Protein content of human perihilar cholangiocarcinoma tissue [1-288 of 4620]

Perihilar cholangiocarcinomas arise from the large bile ducts near the hilum of the liver, where the hepatic ducts join. Frozen tumour tissue taken at surgery was sectioned through the tumour area and analysed whole by label-free mass spectrometry.

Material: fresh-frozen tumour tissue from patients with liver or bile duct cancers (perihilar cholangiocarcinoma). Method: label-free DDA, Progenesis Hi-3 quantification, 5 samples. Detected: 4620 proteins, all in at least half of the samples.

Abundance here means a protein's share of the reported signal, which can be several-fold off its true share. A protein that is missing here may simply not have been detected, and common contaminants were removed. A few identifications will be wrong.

gene	accession	name	share (%)
ACTG1	P63261	Actin, cytoplasmic 2	3.4
ACTA2	P62736	Actin, aortic smooth muscle	3.3
HBB	P68871	Hemoglobin subunit beta	2
ALB	P02768	Albumin	1.7
ATP5F1B	P06576	ATP synthase F(1) complex subunit beta, mitochondrial	1.5
HBD	P02042	Hemoglobin subunit delta	1.5
CANX	P27824	Calnexin	1.5
VIM	P08670	Vimentin	1.3
VDAC1	P21796	Non-selective voltage-gated ion channel VDAC1	1
KRT8	P05787	Keratin, type II cytoskeletal 8	1
ANXA2	P07355	Annexin A2	0.91
SLC25A6	P12236	ADP/ATP translocase 3	0.82
LUM	P51884	Lumican	0.8
COX5A	P20674	Cytochrome c oxidase subunit 5A, mitochondrial	0.74
CALR	P27797	Calreticulin	0.73
CALM1	P62158	Calmodulin	0.65
IGFBP3	P17936	Insulin-like growth factor-binding protein 3	0.61
MFAP4	P55083	Microfibril-associated glycoprotein 4	0.6
HBA1	P69905	Hemoglobin subunit alpha	0.6
KRT19	P08727	Keratin, type I cytoskeletal 19	0.6
ATP5F1A	P25705	ATP synthase F(1) complex subunit alpha, mitochondrial	0.58
IGKC	P01834	Immunoglobulin kappa constant	0.58
TUBA1A	Q71U36	Tubulin alpha-1A chain	0.57
CYB5R3	P00387	NADH-cytochrome b5 reductase 3	0.56
AGR2	O95994	Anterior gradient protein 2 homolog	0.53
IGHG1	P01857	Immunoglobulin heavy constant gamma 1	0.51
HSPA5	P11021	Endoplasmic reticulum chaperone BiP	0.5
GAPDH	P04406	Glyceraldehyde-3-phosphate dehydrogenase	0.48
KRT7	P08729	Keratin, type II cytoskeletal 7	0.46
HLA-A	P04439	HLA class I histocompatibility antigen, A alpha chain	0.44
S100P	P25815	Protein S100-P	0.4
FLNA	P21333	Filamin-A	0.4
HSPB1	P04792	Heat shock protein beta-1	0.39
LGALS1	P09382	Galectin-1	0.38
COL14A1	Q05707	Collagen alpha-1(XIV) chain	0.36
APOA1	P02647	Apolipoprotein A-I	0.33
VDAC2	P45880	Non-selective voltage-gated ion channel VDAC2	0.33
TUBB4A	P04350	Tubulin beta-4A chain	0.32
S100A10	P60903	Protein S100-A10	0.31
DDOST	P39656	Dolichyl-diphosphooligosaccharide--protein glycosyltransferase 48 kDa subunit	0.28
RPN2	P04844	Dolichyl-diphosphooligosaccharide--protein glycosyltransferase subunit 2	0.28
TMED10	P49755	Transmembrane emp24 domain-containing protein 10	0.27
ANXA5	P08758	Annexin A5	0.27
P4HB	P07237	Protein disulfide-isomerase	0.27
SLC25A5	P05141	ADP/ATP translocase 2	0.27
PGRMC1	O00264	Membrane-associated progesterone receptor component 1	0.27
PDIA3	P30101	Protein disulfide-isomerase A3	0.27
RTN4	Q9NQC3	Reticulon-4	0.27
ATP5PD	O75947	ATP synthase peripheral stalk subunit d, mitochondrial	0.27
HSPD1	P10809	60 kDa heat shock protein, mitochondrial	0.26
RPN1	P04843	Dolichyl-diphosphooligosaccharide--protein glycosyltransferase subunit 1	0.26
TF	P02787	Serotransferrin	0.26
SDHA	P31040	Succinate dehydrogenase [ubiquinone] flavoprotein subunit, mitochondrial	0.25
RPLP2	P05387	Large ribosomal subunit protein P2	0.25
LMAN2	Q12907	Vesicular integral-membrane protein VIP36	0.25
YWHAZ	P63104	14-3-3 protein zeta/delta	0.25
ABCA6	Q8N139	ATP-binding cassette sub-family A member 6	0.25
HSP90B1	P14625	Endoplasmin	0.24
HSPA8	P11142	Heat shock cognate 71 kDa protein	0.24
CFL1	P23528	Cofilin-1	0.23
HADHA	P40939	Trifunctional enzyme subunit alpha, mitochondrial	0.23
ATP1A1	P05023	Sodium/potassium-transporting ATPase subunit alpha-1	0.23
CYB5B	O43169	Cytochrome b5 type B	0.22
ITGB1	P05556	Integrin beta-1	0.22
MT-CO2	P00403	Cytochrome c oxidase subunit 2	0.22
ARL6IP5	O75915	PRA1 family protein 3	0.21
ACTN1	P12814	Alpha-actinin-1	0.21
HSPA6	P17066	Heat shock 70 kDa protein 6	0.21
RPS27A	P62979	Ubiquitin-ribosomal protein eS31 fusion protein	0.21
S100A11	P31949	Protein S100-A11	0.21
PHB1	P35232	Prohibitin 1	0.21
TUBB3	Q13509	Tubulin beta-3 chain	0.21
TGFBI	Q15582	Transforming growth factor-beta-induced protein ig-h3	0.21
RAB1A	P62820	Ras-related protein Rab-1A	0.21
HSPA1A	P0DMV8	Heat shock 70 kDa protein 1A	0.21
DES	P17661	Desmin	0.2
PHB2	Q99623	Prohibitin-2	0.2
SERPINH1	P50454	Serpin H1	0.2
UQCRC1	P31930	Cytochrome b-c1 complex subunit 1, mitochondrial	0.19
SOD2	P04179	Superoxide dismutase [Mn], mitochondrial	0.19
IGLL5	B9A064	Immunoglobulin lambda-like polypeptide 5	0.19
HADHB	P55084	Trifunctional enzyme subunit beta, mitochondrial	0.18
POSTN	Q15063	Periostin	0.18
HSPA2	P54652	Heat shock-related 70 kDa protein 2	0.18
MDH2	P40926	Malate dehydrogenase, mitochondrial	0.17
NPM1	P06748	Nucleophosmin	0.17
ASPH	Q12797	Aspartyl/asparaginyl beta-hydroxylase	0.17
PDIA6	Q15084	Protein disulfide-isomerase A6	0.17
APMAP	Q9HDC9	Adipocyte plasma membrane-associated protein	0.17
LMNA	P02545	Prelamin-A/C	0.17
H1-3	P16402	Histone H1.3	0.17
SQOR	Q9Y6N5	Sulfide:quinone oxidoreductase, mitochondrial	0.16
ENO1	P06733	Alpha-enolase	0.16
PFN1	P07737	Profilin-1	0.16
GSN	P06396	Gelsolin	0.16
SSR4	P51571	Translocon-associated protein subunit delta	0.16
HNRNPA2B1	P22626	Heterogeneous nuclear ribonucleoproteins A2/B1	0.16
TPP1	O14773	Tripeptidyl-peptidase 1	0.16
COL12A1	Q99715	Collagen alpha-1(XII) chain	0.16
FN1	P02751	Fibronectin	0.15
COX4I1	P13073	Cytochrome c oxidase subunit 4 isoform 1, mitochondrial	0.15
RHOC	P08134	Rho-related GTP-binding protein RhoC	0.15
CKAP4	Q07065	Cytoskeleton-associated protein 4	0.15
KRT18	P05783	Keratin, type I cytoskeletal 18	0.15
COX7A2	P14406	Cytochrome c oxidase subunit 7A2, mitochondrial	0.15
PKM	P14618	Pyruvate kinase PKM	0.15
MYOF	Q9NZM1	Myoferlin	0.15
RAB7A	P51149	Ras-related protein Rab-7a	0.15
RAB10	P61026	Ras-related protein Rab-10	0.14
GNB4	Q9HAV0	Guanine nucleotide-binding protein subunit beta-4	0.14
SLC25A3	Q00325	Solute carrier family 25 member 3	0.14
CLTC	Q00610	Clathrin heavy chain 1	0.14
CYC1	P08574	Cytochrome c1, heme protein, mitochondrial	0.14
TUBB	P07437	Tubulin beta chain	0.14
MVP	Q14764	Major vault protein	0.14
UQCRC2	P22695	Cytochrome b-c1 complex subunit 2, mitochondrial	0.14
HSP90AA1	P07900	Heat shock protein HSP 90-alpha	0.14
ANXA1	P04083	Annexin A1	0.14
VTN	P04004	Vitronectin	0.14
FLNB	O75369	Filamin-B	0.14
RAB11A	P62491	Ras-related protein Rab-11A	0.14
RAB5C	P51148	Ras-related protein Rab-5C	0.14
TMED2	Q15363	Transmembrane emp24 domain-containing protein 2	0.14
SUSD2	Q9UGT4	Sushi domain-containing protein 2	0.13
VDAC3	Q9Y277	Non-selective voltage-gated ion channel VDAC3	0.13
ATP2A2	P16615	Sarcoplasmic/endoplasmic reticulum calcium ATPase 2	0.13
H2BC12	O60814	Histone H2B type 1-K	0.13
TAGLN2	P37802	Transgelin-2	0.13
AHNAK	Q09666	Neuroblast differentiation-associated protein AHNAK	0.13
CDC42	P60953	Cell division control protein 42 homolog	0.13
PPIA	P62937	Peptidyl-prolyl cis-trans isomerase A	0.13
HLA-DRA	P01903	HLA class II histocompatibility antigen, DR alpha chain	0.13
FIS1	Q9Y3D6	Mitochondrial fission 1 protein	0.13
ATP1B1	P05026	Sodium/potassium-transporting ATPase subunit beta-1	0.13
GET3	O43681	ATPase GET3	0.13
TAPBP	O15533	Tapasin	0.13
ANXA4	P09525	Annexin A4	0.13
TPI1	P60174	Triosephosphate isomerase	0.12
PRSS2	P07478	Trypsin-2	0.12
ATP5F1D	P30049	ATP synthase F(1) complex subunit delta, mitochondrial	0.12
IMMT	Q16891	MICOS complex subunit MIC60	0.12
CTSD	P07339	Cathepsin D	0.12
RPLP0	P05388	Large ribosomal subunit protein uL10	0.12
SSR1	P43307	Translocon-associated protein subunit alpha	0.12
MGST3	O14880	Glutathione S-transferase 3, mitochondrial	0.12
GNAI2	P04899	Guanine nucleotide-binding protein G(i) subunit alpha-2	0.12
EEF1A2	Q05639	Elongation factor 1-alpha 2	0.12
BGN	P21810	Biglycan	0.12
PRDX3	P30048	Thioredoxin-dependent peroxide reductase, mitochondrial	0.12
SURF4	O15260	Surfeit locus protein 4	0.12
RAP1B	P61224	Ras-related protein Rap-1b	0.12
GLUD1	P00367	Glutamate dehydrogenase 1, mitochondrial	0.11
S100A4	P26447	Protein S100-A4	0.11
APOE	P02649	Apolipoprotein E	0.11
COL18A1	P39060	Collagen alpha-1(XVIII) chain	0.11
EPHX1	P07099	Epoxide hydrolase 1	0.11
SCCPDH	Q8NBX0	Saccharopine dehydrogenase-like oxidoreductase	0.11
RPLP1	P05386	Large ribosomal subunit protein P1	0.11
HSPA9	P38646	Stress-70 protein, mitochondrial	0.11
RALA	P11233	Ras-related protein Ral-A	0.11
GPD2	P43304	Glycerol-3-phosphate dehydrogenase, mitochondrial	0.11
CTNNA1	P35221	Catenin alpha-1	0.11
RPL9	P32969	Large ribosomal subunit protein uL6	0.11
PCYOX1	Q9UHG3	Prenylcysteine oxidase 1	0.11
SCARB2	Q14108	Lysosome membrane protein 2	0.11
SFXN3	Q9BWM7	Sideroflexin-3	0.11
CAPNS1	P04632	Calpain small subunit 1	0.1
ACTN4	O43707	Alpha-actinin-4	0.1
PDHA1	P08559	Pyruvate dehydrogenase E1 component subunit alpha, somatic form, mitochondrial	0.1
TOMM22	Q9NS69	Mitochondrial import receptor subunit TOM22 homolog	0.1
CLU	P10909	Clusterin	0.1
SERPINF1	P36955	Pigment epithelium-derived factor	0.1
DECR1	Q16698	2,4-dienoyl-CoA reductase [(3E)-enoyl-CoA-producing], mitochondrial	0.1
CAP1	Q01518	Adenylyl cyclase-associated protein 1	0.1
HSD17B12	Q53GQ0	Very-long-chain 3-oxoacyl-CoA reductase	0.1
LRRC59	Q96AG4	Leucine-rich repeat-containing protein 59	0.1
RPL7	P18124	Large ribosomal subunit protein uL30	0.1
MAOB	P27338	Amine oxidase [flavin-containing] B	0.1
RAB6B	Q9NRW1	Ras-related protein Rab-6B	0.1
HLA-B	P01889	HLA class I histocompatibility antigen, B alpha chain	0.099
C3	P01024	Complement C3	0.099
TMEM43	Q9BTV4	Transmembrane protein 43	0.099
ARF3	P61204	ADP-ribosylation factor 3	0.099
AEBP1	Q8IUX7	Adipocyte enhancer-binding protein 1	0.098
HSPG2	P98160	Basement membrane-specific heparan sulfate proteoglycan core protein	0.098
PDIA4	P13667	Protein disulfide-isomerase A4	0.097
H4C1	P62805	Histone H4	0.097
RPS4X	P62701	Small ribosomal subunit protein eS4, X isoform	0.095
SLC25A24	Q6NUK1	Mitochondrial adenyl nucleotide antiporter SLC25A24	0.095
ATP5F1C	P36542	ATP synthase F(1) complex subunit gamma, mitochondrial	0.095
TMED7	Q9Y3B3	Transmembrane emp24 domain-containing protein 7	0.095
UQCRB	P14927	Cytochrome b-c1 complex subunit 7	0.094
SERPINA1	P01009	Alpha-1-antitrypsin	0.094
LTF	P02788	Lactotransferrin	0.094
ATP5PO	P48047	ATP synthase peripheral stalk subunit OSCP, mitochondrial	0.093
TOMM20	Q15388	Mitochondrial import receptor subunit TOM20 homolog	0.093
GANAB	Q14697	Neutral alpha-glucosidase AB	0.093
SDHB	P21912	Succinate dehydrogenase [ubiquinone] iron-sulfur subunit, mitochondrial	0.093
PGAM1	P18669	Phosphoglycerate mutase 1	0.093
ACTC1	P68032	Actin, alpha cardiac muscle 1	0.092
NDUFS2	O75306	NADH dehydrogenase [ubiquinone] iron-sulfur protein 2, mitochondrial	0.091
MLEC	Q14165	Malectin	0.09
NCEH1	Q6PIU2	Neutral cholesterol ester hydrolase 1	0.09
RPL18	Q07020	Large ribosomal subunit protein eL18	0.09
ATP5PF	P18859	ATP synthase peripheral stalk subunit F6, mitochondrial	0.089
RPS3	P23396	Small ribosomal subunit protein uS3	0.089
HSP90AB1	P08238	Heat shock protein HSP 90-beta	0.089
ALDH2	P05091	Aldehyde dehydrogenase, mitochondrial	0.089
RAB1B	Q9H0U4	Ras-related protein Rab-1B	0.087
S100A9	P06702	Protein S100-A9	0.087
ILVBL	A1L0T0	2-hydroxyacyl-CoA lyase 2	0.086
PRELP	P51888	Prolargin	0.086
GSTP1	P09211	Glutathione S-transferase P	0.086
GGT5	P36269	Glutathione hydrolase 5 proenzyme	0.086
TMED9	Q9BVK6	Transmembrane emp24 domain-containing protein 9	0.085
HSPE1	P61604	10 kDa heat shock protein, mitochondrial	0.085
CP	P00450	Ceruloplasmin	0.085
TPM4	P67936	Tropomyosin alpha-4 chain	0.085
FBLN1	P23142	Fibulin-1	0.085
RPL6	Q02878	Large ribosomal subunit protein eL6	0.084
MAOA	P21397	Amine oxidase [flavin-containing] A	0.084
ATP5PB	P24539	ATP synthase peripheral stalk subunit b, mitochondrial	0.084
VAPA	Q9P0L0	Vesicle-associated membrane protein-associated protein A	0.083
CALU	O43852	Calumenin	0.083
LYZ	P61626	Lysozyme C	0.082
PLIN3	O60664	Perilipin-3	0.082
ARHGAP1	Q07960	Rho GTPase-activating protein 1	0.082
CAV1	Q03135	Caveolin-1	0.082
PGRMC2	O15173	Membrane-associated progesterone receptor component 2	0.082
DLD	P09622	Dihydrolipoyl dehydrogenase, mitochondrial	0.081
PLEC	Q15149	Plectin	0.081
COX5B	P10606	Cytochrome c oxidase subunit 5B, mitochondrial	0.081
TNC	P24821	Tenascin	0.081
STOM	P27105	Stomatin	0.081
SFXN1	Q9H9B4	Sideroflexin-1	0.08
ITGAV	P06756	Integrin alpha-V	0.08
RPS8	P62241	Small ribosomal subunit protein eS8	0.08
MUC1	P15941	Mucin-1	0.079
RPL3	P39023	Large ribosomal subunit protein uL3	0.079
PRDX1	Q06830	Peroxiredoxin-1	0.079
MPO	P05164	Myeloperoxidase	0.079
CS	O75390	Citrate synthase, mitochondrial	0.079
HSD17B11	Q8NBQ5	Estradiol 17-beta-dehydrogenase 11	0.078
POR	P16435	NADPH--cytochrome P450 reductase	0.078
UGGT1	Q9NYU2	UDP-glucose:glycoprotein glucosyltransferase 1	0.078
CD74	P04233	HLA class II histocompatibility antigen gamma chain	0.078
ERGIC1	Q969X5	Endoplasmic reticulum-Golgi intermediate compartment protein 1	0.078
DAD1	P61803	Dolichyl-diphosphooligosaccharide--protein glycosyltransferase subunit DAD1	0.078
ANXA6	P08133	Annexin A6	0.078
ATP5MF	P56134	ATP synthase F(0) complex subunit f, mitochondrial	0.077
LGALS3	P17931	Galectin-3	0.077
ALDOA	P04075	Fructose-bisphosphate aldolase A	0.076
BSG	P35613	Basigin	0.076
RAB2B	Q8WUD1	Ras-related protein Rab-2B	0.076
PDHB	P11177	Pyruvate dehydrogenase E1 component subunit beta, mitochondrial	0.076
LAMP2	P13473	Lysosome-associated membrane glycoprotein 2	0.075
CAPN1	P07384	Calpain-1 catalytic subunit	0.075
RPSA	P08865	Small ribosomal subunit protein uS2	0.075
TOMM40	O96008	Mitochondrial import receptor subunit TOM40 homolog	0.075
NDUFS3	O75489	NADH dehydrogenase [ubiquinone] iron-sulfur protein 3, mitochondrial	0.074
VAT1	Q99536	Synaptic vesicle membrane protein VAT-1 homolog	0.074
PGK1	P00558	Phosphoglycerate kinase 1	0.074
RPS5	P46782	Small ribosomal subunit protein uS7	0.073
LDHA	P00338	L-lactate dehydrogenase A chain	0.072
IGHG2	P01859	Immunoglobulin heavy constant gamma 2	0.072
RBM3	P98179	RNA-binding protein 3	0.072
SPTAN1	Q13813	Spectrin alpha chain, non-erythrocytic 1	0.072
ENO2	P09104	Gamma-enolase	0.071
A1BG	P04217	Alpha-1B-glycoprotein	0.071
HM13	Q8TCT9	Signal peptide peptidase	0.071
NDUFB9	Q9Y6M9	NADH dehydrogenase [ubiquinone] 1 beta subcomplex subunit 9	0.071
LGALS4	P56470	Galectin-4	0.07
RPS13	P62277	Small ribosomal subunit protein uS15	0.07
HNRNPUL2	Q1KMD3	Heterogeneous nuclear ribonucleoprotein U-like protein 2	0.069
AP2A1	O95782	AP-2 complex subunit alpha-1	0.068
PON2	Q15165	Serum paraoxonase/arylesterase 2	0.068
PPIB	P23284	Peptidyl-prolyl cis-trans isomerase B	0.068
VCL	P18206	Vinculin	0.068
OGDH	Q02218	2-oxoglutarate dehydrogenase complex component E1	0.068
ASAH1	Q13510	Acid ceramidase	0.067
RPL11	P62913	Large ribosomal subunit protein uL5	0.067
HSD17B4	P51659	Peroxisomal multifunctional enzyme type 2	0.067
HNRNPK	P61978	Heterogeneous nuclear ribonucleoprotein K	0.067
CEACAM6	P40199	Cell adhesion molecule CEACAM6	0.067
IGHA1	P01876	Immunoglobulin heavy constant alpha 1	0.067
ATL3	Q6DD88	Atlastin-3	0.067
ACADVL	P49748	Very long-chain specific acyl-CoA dehydrogenase, mitochondrial	0.066
SRSF7	Q16629	Serine/arginine-rich splicing factor 7	0.066

Besides biliary keratins (KRT8, KRT19, KRT7), the list includes AGR2 and S100P, which are typical of mucin-producing large-duct biliary epithelium. Stromal proteins such as smooth-muscle actin, lumican and MFAP4 are prominent, and haemoglobin, albumin and immunoglobulins show that blood and plasma are part of the sample.